Title: Sidoreflexin (RHTO_05999), Rhodotorula toruloides

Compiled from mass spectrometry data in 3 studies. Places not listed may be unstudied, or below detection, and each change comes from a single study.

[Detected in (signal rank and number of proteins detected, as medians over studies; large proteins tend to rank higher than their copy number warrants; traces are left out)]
cultured cells — no. 1000 of 2800 (3 studies, 890 to 1700)

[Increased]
adapted strain with 20 mmol/L H2O2 (171 h) vs parental strain without H2O2 (168 h), both in late stationary phase [Rhodotorula toruloides cells grown on xylose in batch bioreactors]: 2.2-fold (n=3)

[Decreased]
xylose vs glucose as sole carbon source [Rhodotorula toruloides CBS 14 cells grown in batch bioreactor cultures under nitrogen limitation]: 1.6-fold (n=3)
120 h stationary phase vs 48 h exponential phase [Rhodotorula toruloides cells grown on xylose in batch bioreactors]: 2.7-fold (n=3)
168 h late stationary phase vs 48 h exponential phase [Rhodotorula toruloides cells grown on xylose in batch bioreactors]: 3-fold (n=3)